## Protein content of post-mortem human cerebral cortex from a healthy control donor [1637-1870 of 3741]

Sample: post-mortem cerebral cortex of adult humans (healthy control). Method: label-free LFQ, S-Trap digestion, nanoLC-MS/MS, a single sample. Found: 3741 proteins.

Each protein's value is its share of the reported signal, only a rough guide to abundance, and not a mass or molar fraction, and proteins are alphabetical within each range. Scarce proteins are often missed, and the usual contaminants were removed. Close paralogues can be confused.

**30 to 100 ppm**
- ABHD14B, Putative protein-lysine deacylase ABHD14B [Q96IU4]
- ABHD16A, Phosphatidylserine lipase ABHD16A [O95870]
- ABI1, Abl interactor 1 [Q8IZP0]
- ACAA1, 3-ketoacyl-CoA thiolase, peroxisomal [P09110]
- ACACA, Acetyl-CoA carboxylase 1 [Q13085]
- ACAN, Aggrecan core protein [P16112]
- ACSS3, Acyl-CoA synthetase short-chain family member 3, mitochondrial [Q9H6R3]
- ADGRL1, Adhesion G protein-coupled receptor L1 [O94910]
- AJM1, Apical junction component 1 homolog [C9J069]
- AKAP5, A-kinase anchor protein 5 [P24588]
- ALOX5, Polyunsaturated fatty acid 5-lipoxygenase [P09917]
- ALYREF, THO complex subunit 4 [Q86V81]
- AMPD2, AMP deaminase 2 [Q01433]
- ANK1, Ankyrin-1 [P16157]
- ANP32A, Acidic leucine-rich nuclear phosphoprotein 32 family member A [P39687]
- ANXA1, Annexin A1 [P04083]
- API5, Apoptosis inhibitor 5 [Q9BZZ5]
- ARCN1, Coatomer subunit delta [P48444]
- ARFGEF3, Brefeldin A-inhibited guanine nucleotide-exchange protein 3 [Q5TH69]
- ARL2, ADP-ribosylation factor-like protein 2 [P36404]
- ARMC10, Armadillo repeat-containing protein 10 [Q8N2F6]
- ASAP1, Arf-GAP with SH3 domain, ANK repeat and PH domain-containing protein 1 [Q9ULH1]
- ASS1, Argininosuccinate synthase [P00966]
- ATAT1, Alpha-tubulin N-acetyltransferase 1 [Q5SQI0]
- ATP6V1G1, V-type proton ATPase subunit G 1 [O75348]
- BCAM, Basal cell adhesion molecule [P50895]
- BROX, BRO1 domain-containing protein BROX [Q5VW32]
- BUB3, Mitotic checkpoint protein BUB3 [O43684]
- C11orf54, Ester hydrolase C11orf54 [Q9H0W9]
- CABP1, Calcium-binding protein 1 [Q9NZU7]
- CAPN5, Calpain-5 [O15484]
- CAST, Calpastatin [P20810]
- CCK, Cholecystokinin [P06307]
- CDC42BPB, Serine/threonine-protein kinase MRCK beta [Q9Y5S2]
- CDV3, Protein CDV3 homolog [Q9UKY7]
- CHGA, Chromogranin-A [P10645]
- CHGB, Secretogranin-1 [P05060]
- CHMP2A, Charged multivesicular body protein 2a [O43633]
- CIRBP, Cold-inducible RNA-binding protein [Q14011]
- CLUH, Clustered mitochondria protein homolog [O75153]
- CLVS2, Clavesin-2 [Q5SYC1]
- CMBL, Carboxymethylenebutenolidase homolog [Q96DG6]
- CNKSR2, Connector enhancer of kinase suppressor of ras 2 [Q8WXI2]
- COA6, Cytochrome c oxidase assembly factor 6 homolog [Q5JTJ3]
- COPG1, Coatomer subunit gamma-1 [Q9Y678]
- COQ9, Ubiquinone biosynthesis protein COQ9, mitochondrial [O75208]
- CPT2, Carnitine O-palmitoyltransferase 2, mitochondrial [P23786]
- CRTAC1, Cartilage acidic protein 1 [Q9NQ79]
- CRTC1, CREB-regulated transcription coactivator 1 [Q6UUV9]
- CSNK2A2, Casein kinase II subunit alpha' [P19784]
- CSPG5, Chondroitin sulfate proteoglycan 5 [O95196]
- CYB5A, Cytochrome b5 [P00167]
- CYLD, Ubiquitin carboxyl-terminal hydrolase CYLD [Q9NQC7]
- DHX15, ATP-dependent RNA helicase DHX15 [O43143]
- DLGAP3, Disks large-associated protein 3 [O95886]
- DNAJA3, DnaJ homolog subfamily A member 3, mitochondrial [Q96EY1]
- DNAJA4, DnaJ homolog subfamily A member 4 [Q8WW22]
- DNPEP, Aspartyl aminopeptidase [Q9ULA0]
- DNPH1, 5-hydroxymethyl-dUMP N-hydrolase [O43598]
- DPP3, Dipeptidyl peptidase 3 [Q9NY33]
- DRG1, Developmentally-regulated GTP-binding protein 1 [Q9Y295]
- DTD1, D-aminoacyl-tRNA deacylase 1 [Q8TEA8]
- EDF1, Endothelial differentiation-related factor 1 [O60869]
- EFTUD2, 116 kDa U5 small nuclear ribonucleoprotein component [Q15029]
- EGFR, Epidermal growth factor receptor [P00533]
- EIF2AK2, Interferon-induced, double-stranded RNA-activated protein kinase [P19525]
- EIF3E, Eukaryotic translation initiation factor 3 subunit E [P60228]
- EIF3I, Eukaryotic translation initiation factor 3 subunit I [Q13347]
- EIF3J, Eukaryotic translation initiation factor 3 subunit J [O75822]
- EIF3L, Eukaryotic translation initiation factor 3 subunit L [Q9Y262]
- EIF5, Eukaryotic translation initiation factor 5 [P55010]
- ELAVL1, ELAV-like protein 1 [Q15717]
- ELOC, Elongin-C [Q15369]
- EMC1, ER membrane protein complex subunit 1 [Q8N766]
- EPM2AIP1, EPM2A-interacting protein 1 [Q7L775]
- EWSR1, RNA-binding protein EWS [Q01844]
- EXOC4, Exocyst complex component 4 [Q96A65]
- FAF2, FAS-associated factor 2 [Q96CS3]
- FAIM2, Protein lifeguard 2 [Q9BWQ8]
- FAM98B, Protein FAM98B [Q52LJ0]
- FDXR, NADPH:adrenodoxin oxidoreductase, mitochondrial [P22570]
- FN3KRP, Ketosamine-3-kinase [Q9HA64]
- FSD1L, FSD1-like protein [Q9BXM9]
- GAD1, Glutamate decarboxylase 1 [Q99259]
- GCDH, Glutaryl-CoA dehydrogenase, mitochondrial [Q92947]
- GFUS, GDP-L-fucose synthase [Q13630]
- GGH, Gamma-glutamyl hydrolase [Q92820]
- GGT7, Glutathione hydrolase 7 [Q9UJ14]
- GMPPB, Mannose-1-phosphate guanylyltransferase catalytic subunit beta [Q9Y5P6]
- GMPR2, GMP reductase 2 [Q9P2T1]
- GPC1, Glypican-1 [P35052]
- GRM2, Metabotropic glutamate receptor 2 [Q14416]
- GRM3, Metabotropic glutamate receptor 3 [Q14832]
- GRM5, Metabotropic glutamate receptor 5 [P41594]
- GUCY1A2, Guanylate cyclase soluble subunit alpha-2 [P33402]
- GUK1, Guanylate kinase [Q16774]
- H1-10, Histone H1.10 [Q92522]
- HIGD1A, HIG1 domain family member 1A, mitochondrial [Q9Y241]
- HINT2, Adenosine 5'-monophosphoramidase HINT2 [Q9BX68]
- HINT3, Adenosine 5'-monophosphoramidase HINT3 [Q9NQE9]
- HIP1R, Huntingtin-interacting protein 1-related protein [O75146]
- HMGB2, High mobility group protein B2 [P26583]
- HNRNPA0, Heterogeneous nuclear ribonucleoprotein A0 [Q13151]
- HNRNPH1, Heterogeneous nuclear ribonucleoprotein H [P31943]
- HRAS, GTPase HRas [P01112]
- HSDL1, Inactive hydroxysteroid dehydrogenase-like protein 1 [Q3SXM5]
- IMPDH2, Inosine-5'-monophosphate dehydrogenase 2 [P12268]
- IQGAP1, Ras GTPase-activating-like protein IQGAP1 [P46940]
- ISCU, Iron-sulfur cluster assembly enzyme ISCU [Q9H1K1]
- ISOC1, Isochorismatase domain-containing protein 1 [Q96CN7]
- ITGAV, Integrin alpha-V [P06756]
- JAM2, Junctional adhesion molecule B [P57087]
- KIAA1549L, UPF0606 protein KIAA1549L [Q6ZVL6]
- KIF3A, Kinesin-like protein KIF3A [Q9Y496]
- KLC2, Kinesin light chain 2 [Q9H0B6]
- KYAT1, Kynurenine--oxoglutarate transaminase 1 [Q16773]
- LAMA2, Laminin subunit alpha-2 [P24043]
- LAMC1, Laminin subunit gamma-1 [P11047]
- LAMP1, Lysosome-associated membrane glycoprotein 1 [P11279]
- LARP1, La-related protein 1 [Q6PKG0]
- LMNB1, Lamin-B1 [P20700]
- LRRC8A, Volume-regulated anion channel subunit LRRC8A [Q8IWT6]
- LUZP1, Leucine zipper protein 1 [Q86V48]
- LYRM4, LYR motif-containing protein 4 [Q9HD34]
- LYRM7, Complex III assembly factor LYRM7 [Q5U5X0]
- MAP1S, Microtubule-associated protein 1S [Q66K74]
- MARCKSL1, MARCKS-related protein [P49006]
- MARS1, Methionine--tRNA ligase, cytoplasmic [P56192]
- MCTS1, Malignant T-cell-amplified sequence 1 [Q9ULC4]
- MECR, Enoyl-[acyl-carrier-protein] reductase, mitochondrial [Q9BV79]
- MFF, Mitochondrial fission factor [Q9GZY8]
- MINK1, Misshapen-like kinase 1 [Q8N4C8]
- MMAB, Corrinoid adenosyltransferase MMAB [Q96EY8]
- MRAS, Ras-related protein M-Ras [O14807]
- NAA15, N-alpha-acetyltransferase 15, NatA auxiliary subunit [Q9BXJ9]
- NCOA7, Nuclear receptor coactivator 7 [Q8NI08]
- NDUFAB1, Acyl carrier protein, mitochondrial [O14561]
- NECAP1, Adaptin ear-binding coat-associated protein 1 [Q8NC96]
- NEO1, Neogenin [Q92859]
- NID1, Nidogen-1 [P14543]
- NME3, Nucleoside diphosphate kinase 3 [Q13232]
- NMT1, Glycylpeptide N-tetradecanoyltransferase 1 [P30419]
- NPM1, Nucleophosmin [P06748]
- NQO2, Ribosyldihydronicotinamide dehydrogenase [quinone] [P16083]
- NTRK2, BDNF/NT-3 growth factors receptor [Q16620]
- NUCB1, Nucleobindin-1 [Q02818]
- NUCKS1, Nuclear ubiquitous casein and cyclin-dependent kinase substrate 1 [Q9H1E3]
- NUMBL, Numb-like protein [Q9Y6R0]
- OCIAD1, OCIA domain-containing protein 1 [Q9NX40]
- OPTN, Optineurin [Q96CV9]
- ORM1, Alpha-1-acid glycoprotein 1 [P02763]
- OSBP, Oxysterol-binding protein 1 [P22059]
- PAK2, Serine/threonine-protein kinase PAK 2 [Q13177]
- PALM2AKAP2, PALM2-AKAP2 fusion protein [Q9Y2D5]
- PCYT1A/PCYT1B, Choline-phosphate cytidylyltransferase A [P49585]
- PDCD5, Programmed cell death protein 5 [O14737]
- PDE12, 2',5'-phosphodiesterase 12 [Q6L8Q7]
- PDK2, [Pyruvate dehydrogenase (acetyl-transferring)] kinase isozyme 2, mitochondrial [Q15119]
- PFDN5, Prefoldin subunit 5 [Q99471]
- PFKFB2, 6-phosphofructo-2-kinase/fructose-2,6-bisphosphatase 2 [O60825]
- PKP4, Plakophilin-4 [Q99569]
- PLCD1, 1-phosphatidylinositol 4,5-bisphosphate phosphodiesterase delta-1 [P51178]
- PLIN3, Perilipin-3 [O60664]
- PLPBP, Pyridoxal phosphate homeostasis protein [O94903]
- PMPCB, Mitochondrial-processing peptidase subunit beta [O75439]
- PMVK, Phosphomevalonate kinase [Q15126]
- POR, NADPH--cytochrome P450 reductase [P16435]
- PPFIA2, Liprin-alpha-2 [O75334]
- PPID, Peptidyl-prolyl cis-trans isomerase D [Q08752]
- PPM1E, Protein phosphatase 1E [Q8WY54]
- PPP6R2, Serine/threonine-protein phosphatase 6 regulatory subunit 2 [O75170]
- PRMT5, Protein arginine N-methyltransferase 5 [O14744]
- PRPSAP2, Phosphoribosyl pyrophosphate synthase-associated protein 2 [O60256]
- PRXL2A, Peroxiredoxin-like 2A [Q9BRX8]
- PSMD4, 26S proteasome non-ATPase regulatory subunit 4 [P55036]
- RAB12, Ras-related protein Rab-12 [Q6IQ22]
- RAB4A, Ras-related protein Rab-4A [P20338]
- RAB4B, Ras-related protein Rab-4B [P61018]
- RAB5B, Ras-related protein Rab-5B [P61020]
- RAB5C, Ras-related protein Rab-5C [P51148]
- RAB8A, Ras-related protein Rab-8A [P61006]
- RABGAP1, Rab GTPase-activating protein 1 [Q9Y3P9]
- RABL6, Rab-like protein 6 [Q3YEC7]
- RAPGEF4, Rap guanine nucleotide exchange factor 4 [Q8WZA2]
- RDH14, Retinol dehydrogenase 14 [Q9HBH5]
- RGN, Regucalcin [Q15493]
- RGS6, Regulator of G-protein signaling 6 [P49758]
- RNF213, E3 ubiquitin-protein ligase RNF213 [Q63HN8]
- RO60, RNA-binding protein RO60 [P10155]
- RPL23, Large ribosomal subunit protein uL14 [P62829]
- RPL28, Large ribosomal subunit protein eL28 [P46779]
- RPL30, Large ribosomal subunit protein eL30 [P62888]
- RPL9, Large ribosomal subunit protein uL6 [P32969]
- RPN2, Dolichyl-diphosphooligosaccharide--protein glycosyltransferase subunit 2 [P04844]
- RPS26P11/RPS26, Putative ribosomal protein eS26-like [Q5JNZ5]
- RPS28, Small ribosomal subunit protein eS28 [P62857]
- SAMHD1, Deoxynucleoside triphosphate triphosphohydrolase SAMHD1 [Q9Y3Z3]
- SCG3, Secretogranin-3 [Q8WXD2]
- SCN3B, Sodium channel regulatory subunit beta-3 [Q9NY72]
- SEC24C, Protein transport protein Sec24C [P53992]
- SERBP1, SERPINE1 mRNA-binding protein 1 [Q8NC51]
- SF3B2, Splicing factor 3B subunit 2 [Q13435]
- SH3BGRL2, SH3 domain-binding glutamic acid-rich-like protein 2 [Q9UJC5]
- SH3BGRL3, SH3 domain-binding glutamic acid-rich-like protein 3 [Q9H299]
- SHMT2, Serine hydroxymethyltransferase, mitochondrial [P34897]
- SLC9A6, Sodium/hydrogen exchanger 6 [Q92581]
- SMAP1, Stromal membrane-associated protein 1 [Q8IYB5]
- SMC1A, Structural maintenance of chromosomes protein 1A [Q14683]
- SNRPD3, Small nuclear ribonucleoprotein Sm D3 [P62318]
- SNX5, Sorting nexin-5 [Q9Y5X3]
- SNX6, Sorting nexin-6 [Q9UNH7]
- SRGAP2, SLIT-ROBO Rho GTPase-activating protein 2 [O75044]
- STAT3, Signal transducer and activator of transcription 3 [P40763]
- STRN, Striatin [O43815]
- TAGLN2, Transgelin-2 [P37802]
- TARDBP, TAR DNA-binding protein 43 [Q13148]
- TBC1D17, TBC1 domain family member 17 [Q9HA65]
- TFG, Protein TFG [Q92734]
- TIAM2, Rho guanine nucleotide exchange factor TIAM2 [Q8IVF5]
- TIMM9, Mitochondrial import inner membrane translocase subunit Tim9 [Q9Y5J7]
- TJP1, Tight junction protein 1 [Q07157]
- TMEM35A, Novel acetylcholine receptor chaperone [Q53FP2]
- TMX4, Thioredoxin-related transmembrane protein 4 [Q9H1E5]
- TOMM40L, Mitochondrial import receptor subunit TOM40B [Q969M1]
- TPPP3, Tubulin polymerization-promoting protein family member 3 [Q9BW30]
- TRAPPC3, Trafficking protein particle complex subunit 3 [O43617]
- TRIO, Triple functional domain protein [O75962]
- TSN, Translin [Q15631]
- UBA2, SUMO-activating enzyme subunit 2 [Q9UBT2]
- UBXN6, UBX domain-containing protein 6 [Q9BZV1]
- UCHL5, Ubiquitin carboxyl-terminal hydrolase isozyme L5 [Q9Y5K5]
- UNC80, Protein unc-80 homolog [Q8N2C7]
- VPS13A, Intermembrane lipid transfer protein VPS13A [Q96RL7]
- WDFY1, WD repeat and FYVE domain-containing protein 1 [Q8IWB7]